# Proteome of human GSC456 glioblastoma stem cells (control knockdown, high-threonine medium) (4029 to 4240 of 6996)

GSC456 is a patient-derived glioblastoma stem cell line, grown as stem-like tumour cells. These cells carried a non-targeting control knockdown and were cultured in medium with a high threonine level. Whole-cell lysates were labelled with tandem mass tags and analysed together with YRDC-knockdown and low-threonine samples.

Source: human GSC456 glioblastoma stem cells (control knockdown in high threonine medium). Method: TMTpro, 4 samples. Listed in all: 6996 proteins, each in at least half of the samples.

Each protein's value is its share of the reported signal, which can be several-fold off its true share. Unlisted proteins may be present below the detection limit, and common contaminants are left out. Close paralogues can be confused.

PYURF (Protein preY, mitochondrial) [Q96I23] [50 ppm]
ERMP1 (Endoplasmic reticulum metallopeptidase 1) [Q7Z2K6] [50 ppm]
CLPTM1L (Lipid scramblase CLPTM1L) [Q96KA5] [50 ppm]
TOLLIP (Toll-interacting protein) [Q9H0E2] [50 ppm]
ORC4 (Origin recognition complex subunit 4) [O43929] [50 ppm]
DHX40 (Probable ATP-dependent RNA helicase DHX40) [Q8IX18] [50 ppm]
RABL2B (Rab-like protein 2B) [Q9UNT1] [50 ppm]
ITGA3 (Integrin alpha-3) [P26006] [50 ppm]
DENND10 (DENN domain-containing protein 10) [Q8TCE6] [50 ppm]
QSOX2 (Sulfhydryl oxidase 2) [Q6ZRP7] [50 ppm]
SDHAF4 (Succinate dehydrogenase assembly factor 4, mitochondrial) [Q5VUM1] [50 ppm]
NIP7 (60S ribosome subunit biogenesis protein NIP7 homolog) [Q9Y221] [50 ppm]
NUDT16 (U8 snoRNA-decapping enzyme) [Q96DE0] [50 ppm]
MPHOSPH10 (U3 small nucleolar ribonucleoprotein protein MPP10) [O00566] [50 ppm]
HRAS (GTPase HRas) [P01112] [50 ppm]
PPM1B (Protein phosphatase 1B) [C9JIR6] [50 ppm]
RBM38 (RNA-binding protein 38) [Q9H0Z9] [50 ppm]
GNB3 (Guanine nucleotide-binding protein G(I)/G(S)/G(T) subunit beta-3) [F5H0S8] [50 ppm]
DPF2 (Zinc finger protein ubi-d4) [J3KMZ8] [50 ppm]
ASDURF (ASNSD1 upstream open reading frame protein) [L0R819] [50 ppm]
LRCH3 (DISP complex protein LRCH3) [Q96II8] [50 ppm]
SP1 (Transcription factor Sp1) [P08047] [50 ppm]
SDHAF2 (Succinate dehydrogenase assembly factor 2, mitochondrial) [Q9NX18] [50 ppm]
SCO1 (Protein SCO1 homolog, mitochondrial) [J3QL56] [50 ppm]
CAMKV (CaM kinase-like vesicle-associated protein) [Q8NCB2] [50 ppm]
SLC7A1 (High affinity cationic amino acid transporter 1) [P30825] [50 ppm]
BOD1 (Biorientation of chromosomes in cell division protein 1) [Q96IK1] [50 ppm]
MED16 (Mediator of RNA polymerase II transcription subunit 16) [Q9Y2X0] [50 ppm]
TMEM67 (Meckelin) [Q5HYA8] [50 ppm]
TAF4 (Transcription initiation factor TFIID subunit 4) [O00268] [50 ppm]
SLX9 (Ribosome biogenesis protein SLX9 homolog) [Q9NSI2] [50 ppm]
CHMP3 (Charged multivesicular body protein 3) [Q9Y3E7] [49 ppm]
AAMDC (Mth938 domain-containing protein) [E9PNP3] [49 ppm]
SLAIN2 (SLAIN motif-containing protein 2) [Q9P270] [49 ppm]
SMG9 (Nonsense-mediated mRNA decay factor SMG9) [Q9H0W8] [49 ppm]
GCC2 (GRIP and coiled-coil domain-containing protein 2) [Q8IWJ2] [49 ppm]
NMI (N-myc-interactor) [Q13287] [49 ppm]
PRNP (Major prion protein) [A2A2V1] [49 ppm]
RBM5 (RNA-binding protein 5) [P52756] [49 ppm]
NR3C1 (Glucocorticoid receptor) [P04150] [49 ppm]
NDRG3 (Protein NDRG3) [Q9UGV2] [49 ppm]
SMYD5 (Protein-lysine N-trimethyltransferase SMYD5) [Q6GMV2] [49 ppm]
ZWILCH (Protein zwilch homolog) [Q9H900] [49 ppm]
GJA9-MYCBP (c-Myc-binding protein) [A0A087WV05] [49 ppm]
CPS1 (Carbamoyl-phosphate synthase [ammonia], mitochondrial) [P31327] [49 ppm]
TRIOBP (TRIO and F-actin-binding protein) [Q9H2D6] [49 ppm]
THOC7 (THO complex subunit 7) [Q6I9Y2] [49 ppm]
TBL1X (F-box-like/WD repeat-containing protein TBL1X) [O60907] [49 ppm]
C12orf57 (Protein C10) [Q99622] [49 ppm]
TACO1 (Translational activator of cytochrome c oxidase 1) [Q9BSH4] [49 ppm]
UBAC1 (Ubiquitin-associated domain-containing protein 1) [Q9BSL1] [49 ppm]
RNF114 (E3 ubiquitin-protein ligase RNF114) [Q9Y508] [49 ppm]
BABAM2 (BRISC and BRCA1-A complex member 2) [Q9NXR7] [49 ppm]
ARHGEF11 (Rho guanine nucleotide exchange factor 11) [O15085] [49 ppm]
TRIP6 (Thyroid receptor-interacting protein 6) [Q15654] [49 ppm]
PCBD2 (Pterin-4-alpha-carbinolamine dehydratase 2) [Q9H0N5] [49 ppm]
CNTFR (Ciliary neurotrophic factor receptor subunit alpha) [P26992] [49 ppm]
MRPL32 (Large ribosomal subunit protein bL32m) [Q9BYC8] [49 ppm]
MKLN1 (Muskelin) [Q9UL63] [49 ppm]
TMEM209 (Transmembrane protein 209) [Q96SK2] [49 ppm]
DDX19B (ATP-dependent RNA helicase DDX19B) [Q9UMR2] [49 ppm]
RBL1 (Retinoblastoma-like protein 1) [P28749] [48 ppm]
PLCD3 (1-phosphatidylinositol 4,5-bisphosphate phosphodiesterase delta-3) [Q8N3E9] [48 ppm]
TMLHE (Trimethyllysine dioxygenase, mitochondrial) [Q9NVH6] [48 ppm]
ZCCHC3 (Zinc finger CCHC domain-containing protein 3) [Q9NUD5] [48 ppm]
FBLIM1 (Filamin-binding LIM protein 1) [Q8WUP2] [48 ppm]
TGFBRAP1 (Transforming growth factor-beta receptor-associated protein 1) [Q8WUH2] [48 ppm]
TIMM10B (Mitochondrial import inner membrane translocase subunit Tim10 B) [Q9Y5J6] [48 ppm]
CAPG (Macrophage-capping protein) [P40121] [48 ppm]
TBC1D24 (TBC1 domain family member 24) [Q9ULP9] [48 ppm]
RTCA (RNA 3'-terminal phosphate cyclase) [O00442] [48 ppm]
MPHOSPH6 (M-phase phosphoprotein 6) [H3BNT4] [48 ppm]
CHEK1 (Serine/threonine-protein kinase Chk1) [O14757] [48 ppm]
DOP1B (Protein DOP1B) [Q9Y3R5] [48 ppm]
SGTB (Small glutamine-rich tetratricopeptide repeat-containing protein beta) [Q96EQ0] [48 ppm]
RSRC2 (Arginine/serine-rich coiled-coil protein 2) [Q7L4I2] [48 ppm]
PCLAF (PCNA-associated factor) [Q15004] [48 ppm]
LAGE3 (EKC/KEOPS complex subunit LAGE3) [Q14657] [48 ppm]
RBCK1 (RanBP-type and C3HC4-type zinc finger-containing protein 1) [Q9BYM8] [48 ppm]
WDR7 (WD repeat-containing protein 7) [Q9Y4E6] [48 ppm]
NNMT (Nicotinamide N-methyltransferase) [P40261] [48 ppm]
FAM118B (Protein FAM118B) [Q9BPY3] [48 ppm]
RWDD4 (RWD domain containing 4A) [K4DI92] [48 ppm]
NCOA5 (Nuclear receptor coactivator 5) [Q9HCD5] [48 ppm]
BLOC1S4 (Biogenesis of lysosome-related organelles complex 1 subunit 4) [Q9NUP1] [48 ppm]
RBBP9 (Serine hydrolase RBBP9) [O75884] [48 ppm]
AATF (Protein AATF) [Q9NY61] [48 ppm]
SPRYD4 (SPRY domain-containing protein 4) [Q8WW59] [48 ppm]
SSR1 (Translocon-associated protein subunit alpha) [A0A3B3IRT8] [48 ppm]
CDAN1 (Codanin-1) [Q8IWY9] [48 ppm]
MED25 (Mediator of RNA polymerase II transcription subunit 25) [Q71SY5] [48 ppm]
RIDA (2-iminobutanoate/2-iminopropanoate deaminase) [P52758] [48 ppm]
ATG7 (Ubiquitin-like modifier-activating enzyme ATG7) [O95352] [48 ppm]
SMYD2 (N-lysine methyltransferase SMYD2) [Q9NRG4] [48 ppm]
NRP1 (Neuropilin) [E9PEP6] [48 ppm]
RBPJ (Recombining binding protein suppressor of hairless) [Q06330] [48 ppm]
NOL11 (Nucleolar protein 11) [Q9H8H0] [47 ppm]
PEX1 (Peroxisome biogenesis factor 1, isoform CRA_c) [A0A0C4DG33] [47 ppm]
NOP9 (Nucleolar protein 9) [Q86U38] [47 ppm]
ZKSCAN1 (Zinc finger protein with KRAB and SCAN domains 1) [P17029] [47 ppm]
TSPAN14 (Tetraspanin-14) [Q8NG11] [47 ppm]
WDR47 (WD repeat-containing protein 47) [O94967] [47 ppm]
SIPA1 (Signal-induced proliferation-associated protein 1) [F6RY50] [47 ppm]
MAPRE3 (Microtubule-associated protein RP/EB family member 3) [Q9UPY8] [47 ppm]
UPF3B (Regulator of nonsense transcripts 3B) [Q9BZI7] [47 ppm]
KATNAL1 (Katanin p60 ATPase-containing subunit A-like 1) [Q9BW62] [47 ppm]
CHST14 (Carbohydrate sulfotransferase 14) [Q8NCH0] [47 ppm]
SMIM12 (Small integral membrane protein 12) [Q96EX1] [47 ppm]
GTPBP3 (5-taurinomethyluridine-[tRNA] synthase subunit GTPB3, mitochondrial) [Q969Y2] [47 ppm]
BSDC1 (BSD domain-containing protein 1) [Q9NW68] [47 ppm]
PSEN1 (Presenilin-1) [P49768] [47 ppm]
CCDC25 (Coiled-coil domain-containing protein 25) [Q86WR0] [47 ppm]
C8orf82 (UPF0598 protein C8orf82) [Q6P1X6] [47 ppm]
JUP (Junction plakoglobin) [P14923] [47 ppm]
H3-7 (Histone H3-7) [Q5TEC6] [47 ppm]
CARD19 (Caspase recruitment domain-containing protein 19) [Q96LW7] [47 ppm]
DNAJC15 (DnaJ homolog subfamily C member 15) [Q9Y5T4] [47 ppm]
WDR43 (WD repeat-containing protein 43) [Q15061] [47 ppm]
COMMD1 (COMM domain-containing protein 1) [Q8N668] [47 ppm]
KHDC4 (KH homology domain-containing protein 4) [Q7Z7F0] [47 ppm]
RLIM (E3 ubiquitin-protein ligase RLIM) [Q9NVW2] [47 ppm]
GPATCH4 (G patch domain-containing protein 4) [Q5T3I0] [47 ppm]
N4BP1 (NEDD4-binding protein 1) [O75113] [47 ppm]
R3HDM1 (R3H domain-containing protein 1) [Q15032] [47 ppm]
TAP1 (Antigen peptide transporter 1) [Q03518] [47 ppm]
ACOT13 (Acyl-coenzyme A thioesterase 13) [Q9NPJ3] [47 ppm]
B2M (Beta-2-microglobulin) [P61769] [47 ppm]
FAT1 (Protocadherin Fat 1) [Q14517] [47 ppm]
SRGAP1 (SLIT-ROBO Rho GTPase-activating protein 1) [Q7Z6B7] [47 ppm]
PMF1 (Polyamine-modulated factor 1) [Q6P1K2] [47 ppm]
ARAP3 (Arf-GAP with Rho-GAP domain, ANK repeat and PH domain-containing protein 3) [Q8WWN8] [47 ppm]
PARP4 (Protein mono-ADP-ribosyltransferase PARP4) [Q9UKK3] [47 ppm]
CCNL1 (Cyclin-L1) [Q9UK58] [47 ppm]
PSMB10 (Proteasome subunit beta type-10) [P40306] [46 ppm]
COA1 (Cytochrome c oxidase assembly factor 1 homolog) [Q9GZY4] [46 ppm]
UTP14A (U3 small nucleolar RNA-associated protein 14 homolog A) [Q9BVJ6] [46 ppm]
VEZF1 (Vascular endothelial zinc finger 1) [J3QSH4] [46 ppm]
H3-3A (Histone H3.3) [P84243] [46 ppm]
SPCS3 (Signal peptidase complex subunit 3) [P61009] [46 ppm]
DOCK5 (Dedicator of cytokinesis protein 5) [Q9H7D0] [46 ppm]
UPF2 (Regulator of nonsense transcripts 2) [Q9HAU5] [46 ppm]
ABRAXAS2 (BRISC complex subunit Abraxas 2) [Q15018] [46 ppm]
CMTM3 (CKLF-like MARVEL transmembrane domain-containing protein 3) [Q96MX0] [46 ppm]
TIMM23B (Mitochondrial import inner membrane translocase subunit Tim23B) [Q5SRD1] [46 ppm]
POTEJ (POTE ankyrin domain family member J) [P0CG39] [46 ppm]
LMAN2L (VIP36-like protein) [Q9H0V9] [46 ppm]
NCOA2 (Nuclear receptor coactivator 2) [Q15596] [46 ppm]
SNRPE (Small nuclear ribonucleoprotein E) [P62304] [46 ppm]
SDC1 (Syndecan-1) [P18827] [46 ppm]
TRMT61B (tRNA (adenine(58)-N(1))-methyltransferase, mitochondrial) [F8WDR2] [46 ppm]
BRI3BP (BRI3-binding protein) [Q8WY22] [46 ppm]
MTMR9 (Myotubularin-related protein 9) [Q96QG7] [46 ppm]
RNF10 (E3 ubiquitin-protein ligase RNF10) [Q8N5U6] [46 ppm]
MALSU1 (Mitochondrial assembly of ribosomal large subunit protein 1) [Q96EH3] [46 ppm]
RILPL1 (RILP-like protein 1) [Q5EBL4] [46 ppm]
RTL8C (Retrotransposon Gag-like protein 8C) [A6ZKI3] [46 ppm]
MLST8 (Target of rapamycin complex subunit LST8) [Q9BVC4] [46 ppm]
TMX4 (Thioredoxin-related transmembrane protein 4) [Q9H1E5] [46 ppm]
KGD4 (Alpha-ketoglutarate dehydrogenase component 4) [P82909] [46 ppm]
RFK (Riboflavin kinase) [Q969G6] [46 ppm]
SLC39A14 (Metal cation symporter ZIP14) [Q15043] [46 ppm]
TRAPPC12 (Trafficking protein particle complex subunit 12) [Q8WVT3] [46 ppm]
FHL3 (Four and a half LIM domains protein 3) [Q13643] [46 ppm]
CDK5RAP2 (CDK5 regulatory subunit-associated protein 2) [Q96SN8] [46 ppm]
VPS51 (Vacuolar protein sorting-associated protein 51 homolog) [Q9UID3] [46 ppm]
TMBIM6 (Bax inhibitor 1) [F8VSI7] [45 ppm]
TMED5 (Transmembrane emp24 domain-containing protein 5) [Q9Y3A6] [45 ppm]
PTDSS1 (Phosphatidylserine synthase 1) [P48651] [45 ppm]
PEX11B (Peroxisomal membrane protein 11B) [O96011] [45 ppm]
COA6 (Cytochrome c oxidase assembly factor 6 homolog) [Q5JTJ3] [45 ppm]
FAM3C (Protein FAM3C) [Q92520] [45 ppm]
VPS37A (Vacuolar protein sorting-associated protein 37A) [Q8NEZ2] [45 ppm]
TBC1D23 (TBC1 domain family member 23) [Q9NUY8] [45 ppm]
PABIR1 (PPP2R1A-PPP2R2A-interacting phosphatase regulator 1) [Q96E09] [45 ppm]
ACOX3 (Peroxisomal acyl-coenzyme A oxidase 3) [O15254] [45 ppm]
MTA3 (Metastasis-associated protein MTA3) [E7EQY4] [45 ppm]
CYRIA (CYFIP-related Rac1 interactor A) [Q9H0Q0] [45 ppm]
ERF (ETS domain-containing transcription factor ERF) [P50548] [45 ppm]
HDDC2 (5'-deoxynucleotidase HDDC2) [Q7Z4H3] [45 ppm]
VAMP2 (Vesicle-associated membrane protein 2) [J3QRU4] [45 ppm]
BOLA1 (BolA-like protein 1) [Q9Y3E2] [45 ppm]
ARAP1 (Arf-GAP with Rho-GAP domain, ANK repeat and PH domain-containing protein 1) [Q96P48] [45 ppm]
ZFPL1 (Zinc finger protein-like 1) [O95159] [45 ppm]
GRAMD4 (GRAM domain-containing protein 4) [Q6IC98] [45 ppm]
KIFC1 (Kinesin-like protein KIFC1) [Q9BW19] [45 ppm]
TMEM192 (Transmembrane protein 192) [Q8IY95] [45 ppm]
CERS6 (Ceramide synthase 6) [Q6ZMG9] [45 ppm]
HAUS4 (HAUS augmin-like complex subunit 4) [Q9H6D7] [45 ppm]
A0A2R8Y600 (COMM domain-containing protein) [45 ppm]
TDP2 (Tyrosyl-DNA phosphodiesterase 2) [O95551] [45 ppm]
PI4KB (Phosphatidylinositol 4-kinase beta) [A0A0B4J1S8] [45 ppm]
TP53BP2 (Apoptosis-stimulating of p53 protein 2) [Q13625] [45 ppm]
NECAP1 (Adaptin ear-binding coat-associated protein 1) [A0A1W2PRL5] [45 ppm]
UFM1 (Ubiquitin-fold modifier 1) [P61960] [45 ppm]
RIPOR1 (Rho family-interacting cell polarization regulator 1) [A0A0A0MTL6] [45 ppm]
MTFR1 (Mitochondrial fission regulator 1) [H0YBZ4] [45 ppm]
FXN (Frataxin, mitochondrial) [Q16595] [45 ppm]
FCSK (L-fucose kinase) [Q8N0W3] [45 ppm]
COQ7 (5-demethoxyubiquinone hydroxylase, mitochondrial) [H3BP28] [45 ppm]
MTHFR (Methylenetetrahydrofolate reductase (NADPH)) [P42898] [45 ppm]
ARK2N (Protein ARK2N) [Q96B23] [45 ppm]
APAF1 (Apoptotic protease-activating factor 1) [O14727] [45 ppm]
ABI1 (Abl interactor 1) [Q8IZP0] [44 ppm]
TLK2 (Serine/threonine-protein kinase tousled-like 2) [J3QLK5] [44 ppm]
EPB41L5 (Band 4.1-like protein 5) [Q9HCM4] [44 ppm]
CNOT11 (CCR4-NOT transcription complex subunit 11) [Q9UKZ1] [44 ppm]
PHC2 (Polyhomeotic-like protein 2) [A0A0A0MSI2] [44 ppm]
LIAS (Lipoyl synthase, mitochondrial) [O43766] [44 ppm]
FGD4 (FYVE, RhoGEF and PH domain-containing protein 4) [E9PJX4] [44 ppm]
BAZ1A (Bromodomain adjacent to zinc finger domain protein 1A) [Q9NRL2] [44 ppm]
HSDL1 (Inactive hydroxysteroid dehydrogenase-like protein 1) [Q3SXM5] [44 ppm]
ABCA1 (Phospholipid-transporting ATPase ABCA1) [O95477] [44 ppm]